== SM with a 25:0 acyl chain ==

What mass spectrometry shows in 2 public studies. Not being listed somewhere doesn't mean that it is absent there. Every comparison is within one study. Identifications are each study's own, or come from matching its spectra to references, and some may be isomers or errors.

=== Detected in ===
• epididymal adipose tissue (Mus musculus) | 1 study
• cerebral cortex (Mus musculus) | 1 study
• liver (Mus musculus) | 1 study
• skeletal muscle (Mus musculus) | 1 study